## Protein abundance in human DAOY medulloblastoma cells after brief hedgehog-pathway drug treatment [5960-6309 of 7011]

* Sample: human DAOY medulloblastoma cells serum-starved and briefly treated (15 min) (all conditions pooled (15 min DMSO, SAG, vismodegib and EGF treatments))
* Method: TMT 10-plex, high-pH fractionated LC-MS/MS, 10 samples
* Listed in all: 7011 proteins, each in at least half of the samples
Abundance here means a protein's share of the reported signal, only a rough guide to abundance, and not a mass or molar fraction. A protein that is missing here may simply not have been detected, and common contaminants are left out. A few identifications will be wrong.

* SNCA (Alpha-synuclein)	16 ppm
* PTPRF (Receptor-type tyrosine-protein phosphatase F)	16 ppm
* DIP2C (Disco-interacting protein 2 homolog C)	16 ppm
* HPS5 (BLOC-2 complex member HPS5)	15 ppm
* SEMA4D (Semaphorin-4D)	15 ppm
* C1RL (Complement C1r subcomponent-like protein)	15 ppm
* HACD2 (Very-long-chain (3R)-3-hydroxyacyl-CoA dehydratase 2)	15 ppm
* PLCD1 (1-phosphatidylinositol 4,5-bisphosphate phosphodiesterase delta-1)	15 ppm
* BRI3BP (BRI3-binding protein)	15 ppm
* DTNA (Dystrobrevin alpha)	15 ppm
* WDR41 (WD repeat-containing protein 41)	15 ppm
* TAOK3 (Serine/threonine-protein kinase TAO3)	15 ppm
* FYN (Tyrosine-protein kinase Fyn)	15 ppm
* WNK2 (Serine/threonine-protein kinase WNK2)	15 ppm
* SPINDOC (Spindlin interactor and repressor of chromatin-binding protein)	15 ppm
* AP1S2 (AP-1 complex subunit sigma-2)	15 ppm
* TMEM201 (Transmembrane protein 201)	15 ppm
* SEMA6B (Semaphorin-6B)	15 ppm
* ERCC6 (DNA excision repair protein ERCC-6)	15 ppm
* KMT2B (Histone-lysine N-methyltransferase 2B)	15 ppm
* LRRC8D (Volume-regulated anion channel subunit LRRC8D)	15 ppm
* MXRA5 (Matrix-remodeling-associated protein 5)	15 ppm
* INTS8 (Integrator complex subunit 8)	15 ppm
* TKTL2 (Transketolase-like protein 2)	15 ppm
* DAGLB (Diacylglycerol lipase-beta)	15 ppm
* BRPF3 (Bromodomain and PHD finger-containing protein 3)	15 ppm
* WDCP (WD repeat and coiled-coil-containing protein)	15 ppm
* KLHDC4 (Kelch domain-containing protein 4)	15 ppm
* FOSL2 (Fos-related antigen 2)	15 ppm
* PACC1 (Proton-activated chloride channel)	15 ppm
* RAB3B (Ras-related protein Rab-3B)	15 ppm
* LZTS1 (Leucine zipper putative tumor suppressor 1)	15 ppm
* CNST (Consortin)	15 ppm
* HELZ (Probable helicase with zinc finger domain)	15 ppm
* PHF20L1 (PHD finger protein 20-like protein 1)	15 ppm
* SPPL2B (Signal peptide peptidase-like 2B)	15 ppm
* DNM3 (Dynamin-3)	15 ppm
* BTN3A2 (Butyrophilin subfamily 3 member A2)	15 ppm
* MAGI3 (Membrane-associated guanylate kinase, WW and PDZ domain-containing protein 3)	15 ppm
* CCDC92 (Coiled-coil domain-containing protein 92)	15 ppm
* UBE3B (Ubiquitin-protein ligase E3B)	15 ppm
* PCGF5 (Polycomb group RING finger protein 5)	15 ppm
* CALHM5 (Calcium homeostasis modulator protein 5)	15 ppm
* VASN (Vasorin)	15 ppm
* EDRF1 (Erythroid differentiation-related factor 1)	15 ppm
* INO80E (INO80 complex subunit E)	15 ppm
* SERPINE1 (Plasminogen activator inhibitor 1)	15 ppm
* SBF2 (Myotubularin-related protein 13)	15 ppm
* ARHGAP8 (Rho GTPase-activating protein 8)	15 ppm
* EPHA4 (Ephrin type-A receptor 4)	15 ppm
* MX2 (Interferon-induced GTP-binding protein Mx2)	15 ppm
* BCL7B (B-cell CLL/lymphoma 7 protein family member B)	15 ppm
* TATDN3 (Deoxyribonuclease TATDN3)	15 ppm
* TAF1 (Transcription initiation factor TFIID subunit 1)	15 ppm
* SNTB1 (Beta-1-syntrophin)	15 ppm
* LIN28B (Protein lin-28 homolog B)	15 ppm
* CASP8 (Caspase-8)	15 ppm
* GBP4 (Guanylate-binding protein 4)	15 ppm
* CDCP1 (CUB domain-containing protein 1)	15 ppm
* RBL2 (Retinoblastoma-like protein 2)	15 ppm
* NUBP2 (Cytosolic Fe-S cluster assembly factor NUBP2)	15 ppm
* PBX2 (Pre-B-cell leukemia transcription factor 2)	15 ppm
* CNOT8 (CCR4-NOT transcription complex subunit 8)	15 ppm
* SOS1 (Son of sevenless homolog 1)	15 ppm
* ZNF143 (Zinc finger protein 143)	15 ppm
* GLUD1 (Glutamate dehydrogenase 1, mitochondrial)	15 ppm
* NFATC1 (Nuclear factor of activated T-cells, cytoplasmic 1)	15 ppm
* ZNF503 (Zinc finger protein 503)	15 ppm
* EPHA2 (Ephrin type-A receptor 2)	15 ppm
* ARRB2 (Beta-arrestin-2)	15 ppm
* SLC39A14 (Metal cation symporter ZIP14)	15 ppm
* CLK2 (Dual specificity protein kinase CLK2)	15 ppm
* CDK5RAP1 (Mitochondrial tRNA methylthiotransferase CDK5RAP1)	15 ppm
* SUPT7L (STAGA complex 65 subunit gamma)	15 ppm
* KCNMA1 (Calcium-activated potassium channel subunit alpha-1)	15 ppm
* VPS39 (Vam6/Vps39-like protein)	15 ppm
* BEGAIN (Brain-enriched guanylate kinase-associated protein)	15 ppm
* MGRN1 (E3 ubiquitin-protein ligase MGRN1)	15 ppm
* PRKAG2 (5'-AMP-activated protein kinase subunit gamma-2)	15 ppm
* FCHSD1 (F-BAR and double SH3 domains protein 1)	15 ppm
* COX17 (Cytochrome c oxidase copper chaperone)	15 ppm
* PPTC7 (Protein phosphatase PTC7 homolog)	15 ppm
* PKD2 (Polycystin-2)	15 ppm
* GGT7 (Glutathione hydrolase 7)	15 ppm
* PDF (Peptide deformylase, mitochondrial)	15 ppm
* ITFG2 (KICSTOR complex protein ITFG2)	15 ppm
* SRGAP1 (SLIT-ROBO Rho GTPase-activating protein 1)	15 ppm
* PODXL2 (Podocalyxin-like protein 2)	15 ppm
* TSEN54 (tRNA-splicing endonuclease subunit Sen54)	15 ppm
* PIEZO1 (Piezo-type mechanosensitive ion channel component 1)	15 ppm
* FCGRT (IgG receptor FcRn large subunit p51)	15 ppm
* TOMM40L (Mitochondrial import receptor subunit TOM40B)	15 ppm
* N4BP2L2 (NEDD4-binding protein 2-like 2)	15 ppm
* PGM5 (Phosphoglucomutase-like protein 5)	15 ppm
* ITPKC (Inositol-trisphosphate 3-kinase C)	15 ppm
* FAR2 (Fatty acyl-CoA reductase 2)	15 ppm
* ZNF362 (Zinc finger protein 362)	15 ppm
* CCNT2 (Cyclin-T2)	15 ppm
* RBM4 (RNA-binding protein 4)	15 ppm
* COMMD9 (COMM domain-containing protein 9)	15 ppm
* GNAS (Guanine nucleotide-binding protein G(s) subunit alpha isoforms short)	15 ppm
* HERC5 (E3 ISG15--protein ligase HERC5)	15 ppm
* HEATR5A (HEAT repeat-containing protein 5A)	15 ppm
* NUFIP1 (FMR1-interacting protein NUFIP1)	15 ppm
* SIPA1L2 (Signal-induced proliferation-associated 1-like protein 2)	15 ppm
* PLK2 (Serine/threonine-protein kinase PLK2)	15 ppm
* ATP11C (Phospholipid-transporting ATPase IG)	15 ppm
* MED26 (Mediator of RNA polymerase II transcription subunit 26)	15 ppm
* ZSWIM9 (Uncharacterized protein ZSWIM9)	14 ppm
* TMT1B (Thiol S-methyltransferase TMT1B)	14 ppm
* ARHGEF11 (Rho guanine nucleotide exchange factor 11)	14 ppm
* ICMT (Protein-S-isoprenylcysteine O-methyltransferase)	14 ppm
* STK11IP (Serine/threonine-protein kinase 11-interacting protein)	14 ppm
* RGP1 (RAB6A-GEF complex partner protein 2)	14 ppm
* TADA3 (Transcriptional adapter 3)	14 ppm
* TBX3 (T-box transcription factor TBX3)	14 ppm
* STX3 (Syntaxin-3)	14 ppm
* SMUG1 (Single-strand selective monofunctional uracil DNA glycosylase)	14 ppm
* ZNF410 (Zinc finger protein 410)	14 ppm
* SYNE3 (Nesprin-3)	14 ppm
* ID1 (DNA-binding protein inhibitor ID-1)	14 ppm
* FMR1NB (FMR1 neighbor protein)	14 ppm
* RMND5A (E3 ubiquitin-protein transferase RMND5A)	14 ppm
* ZMYM1 (Zinc finger MYM-type protein 1)	14 ppm
* DERL2 (Derlin-2)	14 ppm
* LIN9 (Protein lin-9 homolog)	14 ppm
* RLF (Zinc finger protein Rlf)	14 ppm
* FAT1 (Protocadherin Fat 1)	14 ppm
* VAT1L (Synaptic vesicle membrane protein VAT-1 homolog-like)	14 ppm
* HIRA (Protein HIRA)	14 ppm
* PNMA8A (Paraneoplastic antigen-like protein 8A)	14 ppm
* CLTCL1 (Clathrin heavy chain 2)	14 ppm
* SLC20A2 (Sodium-dependent phosphate transporter 2)	14 ppm
* TMEM245 (Transmembrane protein 245)	14 ppm
* OSBPL5 (Oxysterol-binding protein-related protein 5)	14 ppm
* MFGE8 (Lactadherin)	14 ppm
* ATP23 (Mitochondrial inner membrane protease ATP23 homolog)	14 ppm
* TAF3 (Transcription initiation factor TFIID subunit 3)	14 ppm
* GINS1 (DNA replication complex GINS protein PSF1)	14 ppm
* ZNF398 (Zinc finger protein 398)	14 ppm
* IFIH1 (Interferon-induced helicase C domain-containing protein 1)	14 ppm
* PIP5K1C (Phosphatidylinositol 4-phosphate 5-kinase type-1 gamma)	14 ppm
* TMEM260 (Protein O-mannosyl-transferase TMEM260)	14 ppm
* SCYL3 (Protein-associating with the carboxyl-terminal domain of ezrin)	14 ppm
* WASF1 (Actin-binding protein WASF1)	14 ppm
* NDRG3 (Protein NDRG3)	14 ppm
* DNAJC14 (DnaJ homolog subfamily C member 14)	14 ppm
* INPP4A (Inositol polyphosphate-4-phosphatase type I A)	14 ppm
* CCDC102A (Coiled-coil domain-containing protein 102A)	14 ppm
* SCAMP2 (Secretory carrier-associated membrane protein 2)	14 ppm
* FAM83H (Protein FAM83H)	14 ppm
* ARSD (Arylsulfatase D)	14 ppm
* TCF4 (Transcription factor 4)	14 ppm
* FHIP1B (FHF complex subunit HOOK-interacting protein 1B)	14 ppm
* NPEPL1 (Probable aminopeptidase NPEPL1)	14 ppm
* TAF9B (Transcription initiation factor TFIID subunit 9B)	14 ppm
* MTERF3 (Transcription termination factor 3, mitochondrial)	14 ppm
* ZNF688 (Zinc finger protein 688)	14 ppm
* PMM1 (Phosphomannomutase 1)	14 ppm
* MIB1 (E3 ubiquitin-protein ligase MIB1)	14 ppm
* MBD4 (Methyl-CpG-binding domain protein 4)	14 ppm
* FBXO11 (F-box only protein 11)	14 ppm
* ZBTB14 (Zinc finger and BTB domain-containing protein 14)	14 ppm
* ZC3H12A (Endoribonuclease ZC3H12A)	14 ppm
* FSIP2 (Fibrous sheath-interacting protein 2)	14 ppm
* NUDT14 (Uridine diphosphate glucose pyrophosphatase NUDT14)	14 ppm
* BCL9L (B-cell CLL/lymphoma 9-like protein)	14 ppm
* HECTD4 (Probable E3 ubiquitin-protein ligase HECTD4)	14 ppm
* AHR (Aryl hydrocarbon receptor)	14 ppm
* MYADM (Myeloid-associated differentiation marker)	14 ppm
* MTM1 (Myotubularin)	14 ppm
* FBN2 (Fibrillin-2)	14 ppm
* POT1 (Protection of telomeres protein 1)	14 ppm
* BGN (Biglycan)	14 ppm
* TOR3A (Torsin-3A)	14 ppm
* CEP128 (Centrosomal protein of 128 kDa)	14 ppm
* PLEKHG4 (Puratrophin-1)	14 ppm
* ZNF146 (Zinc finger protein OZF)	14 ppm
* HBP1 (HMG box-containing protein 1)	14 ppm
* NPAT (Protein NPAT)	14 ppm
* ACTMAP (Actin maturation protease)	14 ppm
* KXD1 (KxDL motif-containing protein 1)	14 ppm
* DNAL1 (Dynein axonemal light chain 1)	14 ppm
* NCOA6 (Nuclear receptor coactivator 6)	14 ppm
* ZNF516 (Zinc finger protein 516)	14 ppm
* SINHCAF (SIN3-HDAC complex-associated factor)	14 ppm
* RTL1 (Retrotransposon-like protein 1)	14 ppm
* SAMD11 (Sterile alpha motif domain-containing protein 11)	14 ppm
* ALKBH8 (tRNA (carboxymethyluridine(34)-5-O)-methyltransferase ALKBH8)	14 ppm
* AURKAIP1 (Small ribosomal subunit protein mS38)	14 ppm
* TAF5L (TAF5-like RNA polymerase II p300/CBP-associated factor-associated factor 65 kDa subunit 5L)	14 ppm
* MIGA1 (Mitoguardin 1)	14 ppm
* ATP6V0A2 (V-type proton ATPase 116 kDa subunit a 2)	14 ppm
* MRM2 (rRNA methyltransferase 2, mitochondrial)	14 ppm
* CRTAC1 (Cartilage acidic protein 1)	13 ppm
* OGDHL (2-oxoglutarate dehydrogenase-like, mitochondrial)	13 ppm
* DNAJC5 (DnaJ homolog subfamily C member 5)	13 ppm
* SIPA1 (Signal-induced proliferation-associated protein 1)	13 ppm
* UFSP2 (Ufm1-specific protease 2)	13 ppm
* LOXL1 (Lysyl oxidase homolog 1)	13 ppm
* MSL2 (E3 ubiquitin-protein ligase MSL2)	13 ppm
* LMO4 (LIM domain transcription factor LMO4)	13 ppm
* RIOX1 (Ribosomal oxygenase 1)	13 ppm
* WDR24 (GATOR2 complex protein WDR24)	13 ppm
* GALNT10 (Polypeptide N-acetylgalactosaminyltransferase 10)	13 ppm
* ZFYVE19 (Abscission/NoCut checkpoint regulator)	13 ppm
* ZNF574 (Zinc finger protein 574)	13 ppm
* CCP110 (Centriolar coiled-coil protein of 110 kDa)	13 ppm
* DENND5B (DENN domain-containing protein 5B)	13 ppm
* TUT1 (Speckle targeted PIP5K1A-regulated poly(A) polymerase)	13 ppm
* UBE2E2 (Ubiquitin-conjugating enzyme E2 E2)	13 ppm
* NT5C3B (7-methylguanosine phosphate-specific 5'-nucleotidase)	13 ppm
* WRN (Bifunctional 3'-5' exonuclease/ATP-dependent helicase WRN)	13 ppm
* GRPEL2 (GrpE protein homolog 2, mitochondrial)	13 ppm
* PIKFYVE (1-phosphatidylinositol 3-phosphate 5-kinase)	13 ppm
* TNRC6A (Trinucleotide repeat-containing gene 6A protein)	13 ppm
* HDAC5 (Histone deacetylase 5)	13 ppm
* PIAS4 (E3 SUMO-protein ligase PIAS4)	13 ppm
* VANGL1 (Vang-like protein 1)	13 ppm
* APBA3 (Amyloid-beta A4 precursor protein-binding family A member 3)	13 ppm
* ENDOG (Endonuclease G, mitochondrial)	13 ppm
* SH2B1 (SH2B adapter protein 1)	13 ppm
* ZNF770 (Zinc finger protein 770)	13 ppm
* NKX2-1 (Homeobox protein Nkx-2.1)	13 ppm
* CROT (Peroxisomal carnitine O-octanoyltransferase)	13 ppm
* CTTNBP2 (Cortactin-binding protein 2)	13 ppm
* CENPI (Centromere protein I)	13 ppm
* ZNF414 (Zinc finger protein 414)	13 ppm
* BCAR3 (Breast cancer anti-estrogen resistance protein 3)	13 ppm
* ATAD2B (ATPase family AAA domain-containing protein 2B)	13 ppm
* PLEKHG1 (Pleckstrin homology domain-containing family G member 1)	13 ppm
* WWTR1 (WW domain-containing transcription regulator protein 1)	13 ppm
* FAM89A (Protein FAM89A)	13 ppm
* FAM111A (Serine protease FAM111A)	13 ppm
* APLP2 (Amyloid beta precursor like protein 2)	13 ppm
* ANKRD28 (Serine/threonine-protein phosphatase 6 regulatory ankyrin repeat subunit A)	13 ppm
* RPS6KA4 (Ribosomal protein S6 kinase alpha-4)	13 ppm
* CDKN1A (Cyclin-dependent kinase inhibitor 1)	13 ppm
* IFRD1 (Interferon-related developmental regulator 1)	13 ppm
* ROR2 (Tyrosine-protein kinase transmembrane receptor ROR2)	13 ppm
* POMGNT1 (Protein O-linked-mannose beta-1,2-N-acetylglucosaminyltransferase 1)	13 ppm
* SNX21 (Sorting nexin-21)	13 ppm
* BICD1 (Protein bicaudal D homolog 1)	13 ppm
* ANK2 (Ankyrin-2)	13 ppm
* PTPN9 (Tyrosine-protein phosphatase non-receptor type 9)	13 ppm
* OTUD6B (Deubiquitinase OTUD6B)	13 ppm
* FRMD8 (FERM domain-containing protein 8)	13 ppm
* CYGB (Cytoglobin)	13 ppm
* RERE (Arginine-glutamic acid dipeptide repeats protein)	13 ppm
* NUDT6 (Nucleoside diphosphate-linked moiety X motif 6)	13 ppm
* CFAP97 (Cilia- and flagella-associated protein 97)	13 ppm
* TENM4 (Teneurin-4)	13 ppm
* ZBTB1 (Zinc finger and BTB domain-containing protein 1)	13 ppm
* PLEKHG3 (Pleckstrin homology domain-containing family G member 3)	13 ppm
* TRAF3IP1 (TRAF3-interacting protein 1)	13 ppm
* WDR20 (WD repeat-containing protein 20)	13 ppm
* COBL (Protein cordon-bleu)	13 ppm
* SENP7 (Sentrin-specific protease 7)	13 ppm
* KIF20B (Kinesin-like protein KIF20B)	13 ppm
* FLVCR1 (Choline/ethanolamine transporter FLVCR1)	13 ppm
* SMOC1 (SPARC-related modular calcium-binding protein 1)	13 ppm
* DDR2 (Discoidin domain-containing receptor 2)	13 ppm
* LPGAT1 (Acyl-CoA:lysophosphatidylglycerol acyltransferase 1)	13 ppm
* TMEM86A (Lysoplasmalogenase TMEM86A)	13 ppm
* PRKAA2 (5'-AMP-activated protein kinase catalytic subunit alpha-2)	13 ppm
* RNF2 (E3 ubiquitin-protein ligase RING2)	13 ppm
* NAA11 (N-alpha-acetyltransferase 11)	13 ppm
* BNC2 (Zinc finger protein basonuclin-2)	13 ppm
* TIAM1 (Rho guanine nucleotide exchange factor TIAM1)	13 ppm
* TNK1 (Non-receptor tyrosine-protein kinase TNK1)	13 ppm
* THAP11 (THAP domain-containing protein 11)	13 ppm
* LIPE (Hormone-sensitive lipase)	13 ppm
* RNF170 (E3 ubiquitin-protein ligase RNF170)	13 ppm
* ARK2N (Protein ARK2N)	13 ppm
* UBXN8 (UBX domain-containing protein 8)	13 ppm
* ZDHHC13 (Palmitoyltransferase ZDHHC13)	13 ppm
* ZNF777 (Zinc finger protein 777)	13 ppm
* RAB21 (Ras-related protein Rab-21)	13 ppm
* PTPRK (Receptor-type tyrosine-protein phosphatase kappa)	13 ppm
* SLC18B1 (MFS-type transporter SLC18B1)	13 ppm
* NCOA3 (Nuclear receptor coactivator 3)	13 ppm
* CBX2 (Chromobox protein homolog 2)	13 ppm
* TFB1M (Dimethyladenosine transferase 1, mitochondrial)	13 ppm
* APOBEC3C (DNA dC->dU-editing enzyme APOBEC-3C)	13 ppm
* FAM98C (Protein FAM98C)	13 ppm
* BLM (RecQ-like DNA helicase BLM)	13 ppm
* SERGEF (Secretion-regulating guanine nucleotide exchange factor)	13 ppm
* MAP2K6 (Dual specificity mitogen-activated protein kinase kinase 6)	12 ppm
* SUFU (Suppressor of fused homolog)	12 ppm
* CPNE2 (Copine-2)	12 ppm
* PRDM15 (PR domain zinc finger protein 15)	12 ppm
* RUFY3 (Protein RUFY3)	12 ppm
* GPX4 (Phospholipid hydroperoxide glutathione peroxidase GPX4)	12 ppm
* TADA2B (Transcriptional adapter 2-beta)	12 ppm
* CMIP (C-Maf-inducing protein)	12 ppm
* PMS2 (Mismatch repair endonuclease PMS2)	12 ppm
* PGAP1 (GPI inositol-deacylase)	12 ppm
* ZCCHC4 (rRNA N(6)-adenosine-methyltransferase ZCCHC4)	12 ppm
* SLC9A6 (Sodium/hydrogen exchanger 6)	12 ppm
* DNAAF2 (Protein kintoun)	12 ppm
* PPM1H (Protein phosphatase 1H)	12 ppm
* FPGS (Folylpolyglutamate synthase, mitochondrial)	12 ppm
* LSM11 (U7 snRNA-associated Sm-like protein LSm11)	12 ppm
* DUSP9 (Dual specificity protein phosphatase 9)	12 ppm
* PDPK1 (3-phosphoinositide-dependent protein kinase 1)	12 ppm
* KIF13B (Kinesin-like protein KIF13B)	12 ppm
* TAF9 (Transcription initiation factor TFIID subunit 9)	12 ppm
* ZNF444 (Zinc finger protein 444)	12 ppm
* TAF10 (Transcription initiation factor TFIID subunit 10)	12 ppm
* CLSTN1 (Calsyntenin-1)	12 ppm
* ANGPTL2 (Angiopoietin-related protein 2)	12 ppm
* SEPTIN3 (Neuronal-specific septin-3)	12 ppm
* CGNL1 (Cingulin-like protein 1)	12 ppm
* SERPINB9 (Serpin B9)	12 ppm
* ATP13A3 (Polyamine-transporting ATPase 13A3)	12 ppm
* SLC27A1 (Long-chain fatty acid transport protein 1)	12 ppm
* VPS13B (Intermembrane lipid transfer protein VPS13B)	12 ppm
* ZWINT (Outer kinetochore KNL1 complex subunit ZWINT)	12 ppm
* EEF1AKMT2 (EEF1A lysine methyltransferase 2)	12 ppm
* C2orf76 (UPF0538 protein C2orf76)	12 ppm
* ZNF512B (Zinc finger protein 512B)	12 ppm
* CSAD (Cysteine sulfinic acid decarboxylase)	12 ppm
* AP5B1 (AP-5 complex subunit beta-1)	12 ppm
* ATP6AP1 (V-type proton ATPase subunit S1)	12 ppm
* FBN1 (Fibrillin-1)	12 ppm
* RING1 (E3 ubiquitin-protein ligase RING1)	12 ppm
* PPP1R14B (Protein phosphatase 1 regulatory subunit 14B)	12 ppm
* RLBP1 (Retinaldehyde-binding protein 1)	12 ppm
* RAB3D (Ras-related protein Rab-3D)	12 ppm
* PRIMPOL (DNA-directed primase/polymerase protein)	12 ppm
* EBF3 (Transcription factor COE3)	12 ppm
* DYNC1I1 (Cytoplasmic dynein 1 intermediate chain 1)	12 ppm
* TRUB2 (Pseudouridylate synthase TRUB2, mitochondrial)	12 ppm
* ABCD1 (ATP-binding cassette sub-family D member 1)	12 ppm
* NACAD (NAC-alpha domain-containing protein 1)	12 ppm
* GMIP (GEM-interacting protein)	12 ppm
* NHSL2 (NHS-like protein 2)	12 ppm
* NADK (NAD kinase)	12 ppm
* WRAP53 (Telomerase Cajal body protein 1)	12 ppm
* NBEA (Neurobeachin)	12 ppm
* HPS3 (BLOC-2 complex member HPS3)	12 ppm
* C1orf43 (Protein C1orf43)	12 ppm
* IGFBP4 (Insulin-like growth factor-binding protein 4)	12 ppm
* SPTY2D1 (Protein SPT2 homolog)	12 ppm
* ISCA1 (Iron-sulfur cluster assembly 1 homolog, mitochondrial)	12 ppm
* C1orf50 (Uncharacterized protein C1orf50)	12 ppm
* FAM117A (Protein FAM117A)	12 ppm
* SLC7A6OS (Probable RNA polymerase II nuclear localization protein SLC7A6OS)	12 ppm
* MROH1 (Maestro heat-like repeat-containing protein family member 1)	12 ppm
* STAP2 (Signal-transducing adaptor protein 2)	12 ppm